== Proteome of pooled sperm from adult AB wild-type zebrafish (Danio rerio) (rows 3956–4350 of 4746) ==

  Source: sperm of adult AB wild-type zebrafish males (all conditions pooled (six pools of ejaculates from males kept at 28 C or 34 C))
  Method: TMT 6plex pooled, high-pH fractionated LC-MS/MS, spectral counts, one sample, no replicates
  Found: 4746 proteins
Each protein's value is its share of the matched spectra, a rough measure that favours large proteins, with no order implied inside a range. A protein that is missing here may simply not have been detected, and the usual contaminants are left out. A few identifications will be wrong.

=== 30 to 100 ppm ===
symbol,description
acad11,Acyl-CoA dehydrogenase family member 11
acsl5,Long-chain-fatty-acid--CoA ligase
ago1,Protein argonaute-1 isoform X1
ahr2,Aryl hydrocarbon receptor
aip,peptidylprolyl isomerase
akap13,A-kinase anchor protein 13 isoform X1
aldh3a2b,Aldehyde dehydrogenase
amy2al2,Alpha-amylase
anxa13l,Annexin
arcn1a,Coatomer subunit delta
arfgap2,ADP-ribosylation factor GTPase-activating protein 2
arhgef6,Rho guanine nucleotide exchange factor 6 isoform X1
armh3,Armadillo-like helical domain-containing protein 3
arpc5lb,Actin-related protein 2/3 complex subunit 5
arpp19b,cAMP-regulated phosphoprotein 19
arsb,Arylsulfatase B
asah1b,Acid ceramidase
atg5,Autophagy protein 5
atg9b,Autophagy-related protein 9
atp1a3b,Sodium/potassium-transporting ATPase subunit alpha
atp1b1b,Sodium/potassium-transporting ATPase subunit beta
atp23,Mitochondrial inner membrane protease ATP23 homolog
atp6v0a2b,V-type proton ATPase subunit a
atp6v1d,V-type proton ATPase subunit D
atp6v1f,V-type proton ATPase subunit F
atp8a1,ATPase phospholipid-transporting 8A1
basp1,Brain acid soluble protein 1 homolog
bckdhb,3-methyl-2-oxobutanoate dehydrogenase (2-methylpropanoyl-transferring)
btk,Tyrosine-protein kinase
c2cd5,C2 domain-containing protein 5 isoform X1
c3b.1,"Complement component c3b, tandem duplicate 1 isoform X1"
cacna2d1,Voltage-dependent calcium channel subunit alpha-2/delta-1
cacnb1,Voltage-dependent L-type calcium channel subunit beta-1
camk1b,Calcium/calmodulin-dependent protein kinase type 1-like isoform X1
capn1b,"Calpain 1, large subunit isoform X1"
cbfb,Core-binding factor subunit beta
ccdc15,Coiled-coil domain-containing 15
ccdc61,Centrosomal protein CCDC61
cdh26.1,"Cadherin 26, tandem duplicate 1"
cert1b,Collagen type IV alpha-3-binding protein isoform X1
cfap90,Si:dkeyp-46h3.1
chchd4,Mitochondrial intermembrane space import and assembly protein 40
cldn7b,Claudin-7-B
clic2,Chloride intracellular channel protein
cmc4,C-x(9)-C motif-containing 4 homolog (S. cerevisiae)
cmtr1,Cap-specific mRNA (nucleoside-2'-O-)-methyltransferase 1
cnbpa,CCHC-type zinc finger nucleic acid binding protein
cnot2,CCR4-NOT transcription complex subunit 2 isoform X1
cntln,Centlein isoform X1
cog6,Conserved oligomeric Golgi complex subunit 6
cox15,COX15 homolog
cpb2,Carboxypeptidase B2 (plasma)
cpped1,Serine/threonine-protein phosphatase CPPED1
crybg1b,Mucin-5AC
crygnb,Gamma-crystallin N-B
cstf2,Cleavage stimulation factor subunit 2 isoform X1
ctcf,CCCTC-binding factor
ctnnbl1,Beta-catenin-like protein 1
ctsh,Pro-cathepsin H
cxadr,Coxsackievirus and adenovirus receptor homolog
cyp27a2,Cytochrome P450 27C1
cyp27a3,Si:dkey-91i10.3
cyp4t8,"Cytochrome P450, family 4, subfamily T, polypeptide 8"
dap1b,Death-associated protein-like 1 homolog
dgkza,Diacylglycerol kinase
dhdh.1,"Trans-1,2-dihydrobenzene-1,2-diol dehydrogenase"
dhrs11b.2,Dehydrogenase/reductase SDR family member 11-like isoform X1
dhx34,Probable ATP-dependent RNA helicase DHX34 isoform X1
dlg1,Disks large homolog 1
dpys,Dihydropyrimidinase
dpysl2a,Dihydropyrimidinase-related protein 2
dus2,Dihydrouridine synthase 2
dync1li1,Dynein light intermediate chain
ecsit,"Evolutionarily conserved signaling intermediate in Toll pathway, mitochondrial"
eef1akmt1,EEF1A lysine methyltransferase 1
eef2k,Eukaryotic elongation factor 2 kinase
eif1,Eukaryotic translation initiation factor 1
eif2b3,Translation initiation factor eIF2B subunit gamma
elavl1b,ELAV-like protein
emc10,ER membrane protein complex subunit 10
enah,Protein enabled homolog isoform X1
eny2,Transcription and mRNA export factor ENY2
epb41b,"Erythrocyte membrane protein band 4.1 (Elliptocytosis 1, RH-linked)"
erbin,Erbin isoform X1
f11r.2,Junctional adhesion molecule A
f8a,Factor VIII intron 22 protein isoform X1
fa96d06,C-terminal-binding protein 1
fabp10a,"Fatty acid-binding protein 10-A, liver basic"
fastkd2,"FAST kinase domain-containing protein 2, mitochondrial"
fbxl20,F-box and leucine-rich repeat protein 20
fhl1a,Fhla protein
fj16a03,Uncharacterized protein LOC335475 precursor
fkbp11,peptidylprolyl isomerase
fyco1a,FYVE and coiled-coil domain autophagy adaptor 1a
gins2,DNA replication complex GINS protein PSF2
gins3,DNA replication complex GINS protein PSF3
gins4,DNA replication complex GINS protein SLD5
gle1,mRNA export factor GLE1
glipr2,Ancylostoma secreted protein isoform X1
gmppaa,Mannose-1-phosphate guanylyltransferase regulatory subunit alpha-A
gnb4b,"Guanine nucleotide-binding protein (G protein), beta polypeptide 4b"
gng10,Guanine nucleotide-binding protein subunit gamma
grk5,G protein-coupled receptor kinase
gsdmeb,"Deafness, autosomal dominant 5"
gstt1b,glutathione transferase
heatr1,HEAT repeat-containing protein 1
herc56.1,Probable E3 ubiquitin-protein ligase HERC4
hexa,Beta-hexosaminidase
hint2,Hint2 protein
hsd17b12a,Very-long-chain 3-oxoacyl-CoA reductase-A
igic1s1,Ig kappa-b4 chain C region
ikbkb,IkappaB kinase
ireb2,Iron-responsive element-binding protein 2
itgae.2,Integrin alpha-E isoform X1
ivns1abpb,Influenza virus NS1A-binding protein homolog B
kdm3b,Lysine-specific demethylase
kif23,Kinesin-like protein
klhl26,Kelch-like protein 26
lamtor2,Ragulator complex protein LAMTOR2
letmd1,LETM1 domain-containing protein 1 isoform X1
lgmn,Legumain
lipf,Lipase
lmo7a,LIM domain only protein 7 isoform X1
LOC100004199,Uncharacterized LOC100004199
LOC100330744,Proteoglycan 4-like
LOC100330805,Sciellin-like
LOC100333618,"RNA-binding motif, single-stranded-interacting protein 1-like"
LOC100536949,Mucin-2-like isoform X1
LOC100537502,Ig-like domain-containing protein
LOC101883176,Uncharacterized protein LOC101883176
LOC101884821,Desmoplakin-like
LOC101885783,Phosphofurin acidic cluster sorting protein 1-like
LOC103910098,Complement C1q-like protein 3
LOC110438381,Uncharacterized protein LOC110438381
LOC556989,non-specific serine/threonine protein kinase
LOC558721,Uncharacterized protein
LOC562049,Formin-binding protein 1-like isoform X1
lrp1ab,Low-density lipoprotein receptor-related protein 1 isoform X1
lrrc47,Leucine-rich repeat-containing protein 47
lrrc8aa,"Leucine rich repeat containing 8 family, member A"
lrsam1,E3 ubiquitin-protein ligase LRSAM1
ly97.3,CD59 glycoprotein-like
man2b1,Alpha-mannosidase
marcksl1a,MARCKS-related protein 1-A
mcm6,DNA replication licensing factor MCM6
mfap4.1,Microfibril associated protein 4
mgll,Monoglyceride lipase
mhc2dab,MHC class II antigen
miip,Migration and invasion-inhibitory protein
mogat3a,Acyltransferase
mpp1,55 kDa erythrocyte membrane protein
mprip,Myosin phosphatase Rho-interacting protein isoform X1
mpx,Eosinophil peroxidase isoform 1 precursor
msnb,Moesin
mtrex,Superkiller viralicidic activity 2-like 2
myo5c,Myosin VC
nat10,RNA cytidine acetyltransferase
ndor1,NADPH-dependent diflavin oxidoreductase 1
ndufaf7,"Protein arginine methyltransferase NDUFAF7, mitochondrial"
nelfb,Cobra1 protein
nfyc,Nuclear transcription factor Y subunit gamma
niban1b,Niban apoptosis regulator 1b
nlrc3l,NLR family CARD domain-containing protein 3-like isoform X1
nlrp3,"NACHT, LRR and PYD domains-containing protein 12"
nolc1,Nucleolar and coiled-body phosphoprotein 1
npm1b,Nucleophosmin
nrbp1,Nuclear receptor-binding protein
nrd1b,Nardilysin
nt5c2b,Cytosolic purine 5'-nucleotidase
nup42,Nucleoporin NUP42
osbpl2b,Oxysterol-binding protein
oxnad1,Oxidoreductase NAD-binding domain-containing protein 1
pafah1b3,1-alkyl-2-acetylglycerophosphocholine esterase
pak2b,non-specific serine/threonine protein kinase
parp14rs1,Poly [ADP-ribose] polymerase
pcif1,mRNA (2'-O-methyladenosine-N(6)-)-methyltransferase
pdxka,Pyridoxal kinase
pelo,Protein pelota homolog
pgs1,CDP-diacylglycerol--glycerol-3-phosphate 3-phosphatidyltransferase
picalmb,Phosphatidylinositol binding clathrin assembly protein b isoform X1
pigk,GPI-anchor transamidase
pigq,Phosphatidylinositol N-acetylglucosaminyltransferase subunit Q isoform X1
pkdc,Protein kinase-like domain-containing
pkn1a,protein kinase C
plxnb3,Plexin-B3
pmpca,Mitochondrial-processing peptidase subunit alpha
pms1,PMS1 protein homolog 1
pnp5b,Purine nucleoside phosphorylase
poc1a,POC1 centriolar protein homolog A
poglut2,Protein O-glucosyltransferase 2
pom121,Nuclear envelope pore membrane protein POM 121
pora,NADPH--cytochrome P450 reductase
ppie,Peptidyl-prolyl cis-trans isomerase E
ppip5k1b,Inositol hexakisphosphate and diphosphoinositol-pentakisphosphate kinase
ppip5k2,Inositol hexakisphosphate and diphosphoinositol-pentakisphosphate kinase
ppm1f,Protein phosphatase 1F
ppp1r12c,Protein phosphatase 1 regulatory subunit 12C
ppp1r21,Protein phosphatase 1 regulatory subunit 21
ppp2r5d,Serine/threonine protein phosphatase 2A regulatory subunit
prkd2,Serine/threonine-protein kinase
prpf31,U4/U6 small nuclear ribonucleoprotein Prp31
prpf6,Pre-mRNA-processing factor 6
prpsap2,Phosphoribosyl pyrophosphate synthase-associated protein 2
prtfdc1b,Hypoxanthine phosphoribosyltransferase
ptbp1a,Polypyrimidine tract-binding protein 1
pum3,Pumilio homolog 3
puraa,Pur-alpha
pvalb7,Parvalbumin-7
pvalb8,Parvalbumin
rab11al,"RAB11a, member RAS oncogene family, like"
rab43,"RAB43, member RAS oncogene family"
rad1,Cell cycle checkpoint protein RAD1
ralbb,small monomeric GTPase
rb1cc1,RB1-inducible coiled-coil 1
rbm45,RNA-binding motif protein 45
retsat.1,"All-trans-retinol 13,14-reductase"
rif1,Replication timing regulatory factor 1
riok3,Serine/threonine-protein kinase RIO3
rnf31,E3 ubiquitin-protein ligase RNF31
rock2a,Rho-associated protein kinase
rprd1b,Regulation of nuclear pre-mRNA domain-containing protein 1B isoform X1
rps6ka3b,Ribosomal protein S6 kinase
rraga,Ras-related GTP-binding protein
rtf1,RNA polymerase-associated protein RTF1 homolog
rtn4a,Reticulon
rufy2,RUN and FYVE domain-containing protein 2 isoform 1
scamp2,Secretory carrier-associated membrane protein
sepp1a,Selenoprotein Pa
serpinf2b,Alpha-2-antiplasmin precursor
sf1,Branchpoint-bridging protein
sf3a3,Splicesome-associated factor 61
sf3b2,Splicing factor 3B subunit 2
sh3glb2b,Endophilin-B2
si:ch211-209n20.1,Guanylate-binding protein 1 isoform X1
si:ch73-142c19.1,F-box/WD repeat-containing protein 12
si:ch73-329n5.2,"Sushi, nidogen and EGF-like domain-containing protein 1"
si:dkey-218f9.10,Trafficking protein particle complex subunit 9 isoform X1
si:dkey-21e2.10,Duodenase-1
si:dkey-266f7.5,Uncharacterized protein LOC100006143 isoform X1
si:dkey-29f10.1,Protein C10
smfn,"Oligoribonuclease, mitochondrial precursor"
snrpe,Small nuclear ribonucleoprotein E
spryd4,SPRY domain-containing 4
stk10,Serine/threonine-protein kinase 10
stk24b,non-specific serine/threonine protein kinase
strada,STE20-related kinase adapter protein alpha
strap,Serine-threonine kinase receptor-associated protein
strn3,Striatin-3 isoform X1
stx5a,Syntaxin 5
stxbp3,Syntaxin-binding protein 3 isoform X1
svild,Supervillin isoform X1
syvn1,E3 ubiquitin-protein ligase synoviolin
tab1,TGF-beta-activated kinase 1 and MAP3K7-binding protein 1
tango2,Transport and Golgi organization protein 2 homolog isoform X1
taok1b,non-specific serine/threonine protein kinase
tardbpb,TAR DNA-binding protein 43
tbrg4,FAST kinase domain-containing protein 4
tbxas1,Thromboxane A synthase 1 (platelet)
tead3b,Transcriptional enhancer factor TEF-5 isoform X2
thoc7,THO complex subunit 7 homolog
tia1,Cytotoxic granule-associated RNA binding protein 1
tifa,TRAF-interacting protein with FHA domain-containing protein A
timm9,Mitochondrial import inner membrane translocase subunit Tim9
tinf2,TERF1 (TRF1)-interacting nuclear factor 2
tm9sf4,Transmembrane 9 superfamily member
tm9sf5,Transmembrane 9 superfamily member
tmem120aa,Transmembrane protein 120A-A
tmem231,Transmembrane protein 231
tmem33,Transmembrane protein 33
tpra,Nucleoprotein TPR isoform X1
trappc13,Trafficking protein particle complex subunit 13
tsc22d1,TSC22 domain family protein 1
ttc38,Tetratricopeptide repeat protein 38
ttll12,Tubulin--tyrosine ligase-like protein 12
ttn.2,Titin
txnipa,Thioredoxin-interacting protein
ube2f,NEDD8-conjugating enzyme UBE2F
ube2j1,E2 ubiquitin-conjugating enzyme
ubl3a,Ubiquitin-like protein
ubl5,Ubiquitin-like protein 5
upb1,Beta-ureidopropionase
upf2,regulator of nonsense transcripts 2
usp48,Ubiquitin carboxyl-terminal hydrolase 48
vaspa,Vasodilator-stimulated phosphoprotein
vps18,Vacuolar protein sorting-associated protein 18 homolog
wdfy1,WD repeat and FYVE domain-containing 1
wdr19,WD repeat-containing protein 19 isoform X2
wdr37,WD repeat-containing protein 37
wipi2,WD repeat domain phosphoinositide-interacting protein 2
wnk1b,non-specific serine/threonine protein kinase
wrnip1,ATPase WRNIP1
wu:fi46h04,Band 4.1-like protein 2
zc3h14,Zinc finger CCCH domain-containing protein 14
zgc:101566,Transmembrane protein 263-B-like
zgc:101744,Receptor expression-enhancing protein
zgc:109889,Wiskott-Aldrich syndrome protein family member
zgc:162816,Uncharacterized protein LOC571260 isoform X1
zgc:194151,UPF0235 protein C15orf40 homolog
zgc:77598,Tetraspanin
zgc:77929,UPF0669 protein C6orf120 homolog
zgc:91910,Zinc finger protein 706
zmp:0000001200,Dedicator of cytokinesis protein 9

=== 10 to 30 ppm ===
gene,description
aktip,AKT-interacting protein
alg5,dolichyl-phosphate beta-glucosyltransferase
alkbh7,"Alpha-ketoglutarate-dependent dioxygenase alkB homolog 7, mitochondrial"
arpc5la,Actin-related protein 2/3 complex subunit 5
atp1a1a.3,Sodium/potassium-transporting ATPase subunit alpha
atp6v1c1b,V-type proton ATPase subunit C 1-B
b4galt6,"Beta-1,4-galactosyltransferase"
btf3l4,Transcription factor BTF3 homolog 4
c6ast3,Metalloendopeptidase
casp6a,Caspase-6
chac2,Putative glutathione-specific gamma-glutamylcyclotransferase 2
cnot7,CCR4-NOT transcription complex subunit 7
cog2,Conserved oligomeric Golgi complex subunit 2
cog7,Conserved oligomeric Golgi complex subunit 7
cpvl,Carboxypeptidase vitellogenic-like
cyp3c1,"Cytochrome P450, family 3, subfamily c, polypeptide 1"
ddx39aa,RNA helicase
desi1b,palmitoyl-protein hydrolase
drg1,Developmentally-regulated GTP-binding protein 1
efl1,Elongation factor-like GTPase 1
eif4e3,Eukaryotic translation initiation factor 4E type 3
eif4g2a,Eukaryotic translation initiation factor 4 gamma 2
f9b,Coagulation factor IX
g3bp2b,Uncharacterized protein LOC406683
gpat3,Glycerol-3-phosphate acyltransferase 3
gtf2a1,"General transcription factor IIA, 1"
haus3,Augmin-like complex subunit 3-like protein alpha
hdac4,Histone deacetylase
hdlbpb,High density lipoprotein-binding protein b
hmgn3,High mobility group nucleosome-binding domain-containing protein 3
kcmf1,E3 ubiquitin-protein ligase KCMF1
kifap3b,Kinesin-associated protein 3
LOC100535104,von Willebrand factor A domain-containing protein 5A-like isoform X1
LOC110439139,"Dynein heavy chain 6, axonemal-like"
mapk8,Mitogen-activated protein kinase 8
med15,Mediator of RNA polymerase II transcription subunit 15
mettl16,RNA N(6)-adenosine-methyltransferase mettl16
mfsd10,Major facilitator superfamily domain-containing protein 10
mrm3a,"rRNA methyltransferase 3A, mitochondrial"
mrpl1,"39S ribosomal protein L1, mitochondrial"
mrpl15,Large ribosomal subunit protein uL15m
mrpl17,Large ribosomal subunit protein bL17m
mrpl46,Large ribosomal subunit protein mL46
mt-cyb,Cytochrome b
mxf,Interferon-induced GTP-binding protein Mx
myo1d,Unconventional myosin-Id
myo1ea,Myosin IEa
naa30,N-alpha-acetyltransferase 30
ndufa3,NADH dehydrogenase [ubiquinone] 1 alpha subcomplex subunit 3
nelfcd,Negative elongation factor C/D
nlrc5,"NLR family, CARD domain-containing 5"
nr2c2ap,Nuclear receptor 2C2-associated protein
nucb2a,Nucleobindin 2a
oga,O-GlcNAcase
osbpl3a,Oxysterol-binding protein
pglyrp6,Peptidoglycan recognition protein 6
plekha1b,Pleckstrin homology domain-containing family A member 1 isoform X1
plxnb2a.3,Uncharacterized protein isoform X1
poc1bl,Polypeptide N-acetylgalactosaminyltransferase
polr2f,"DNA-directed RNA polymerases I, II, and III subunit RPABC2"
pomp,Proteasome maturation protein
psma2a,Proteasome subunit alpha type
ptrhd1,peptidyl-tRNA hydrolase
rab14,Ras-related protein Rab-14
rab23,"RAB23, member RAS oncogene family"
rab25a,"Novel protein similar to vertebrate RAB25, member RAS oncogene family (RAB25)"
rab3db,Ras-related protein Rab-3B isoform X1
ranbp10,Ran-binding protein 10
ric8a,Chaperone Ric-8A
serbp1b,Plasminogen activator inhibitor 1 RNA-binding protein isoform X1
si:ch211-186e20.7,Alpha-1-antiproteinase 2-like
si:dkey-102c8.3,Si:dkey-102c8.3
si:dkey-105h12.2,Alpha-2-macroglobulin-like
si:dkey-172m14.1,Arrestin domain containing 3-like
si:dkey-87o1.2,Si:dkey-87o1.2
slc25a1b,"Tricarboxylate transport protein B, mitochondrial"
slc25a4,ADP/ATP translocase
smdt1b,"Essential MCU regulator, mitochondrial"
smu1,WD40 repeat-containing protein SMU1
smyd4,Protein-lysine N-methyltransferase SMYD4
snapin,SNARE-associated protein Snapin
snrpb2,Small nuclear ribonucleoprotein polypeptide B2
srsf1a,Serine/arginine-rich splicing factor 1A
ssuh2,Protein SSUH2 homolog
sult1st5,Sulfotransferase
thg1l,tRNA(His) guanylyltransferase
tomm5,Mitochondrial import receptor subunit TOM5 homolog
ubxn6,UBX domain protein 6
uevld,Ubiquitin-conjugating enzyme E2 variant 3
ufm1,Ubiquitin-fold modifier 1
vps26a,Vacuolar protein sorting-associated protein 26A
wu:fb14a09,Lysozyme g
zgc:171695,Uncharacterized protein LOC100008304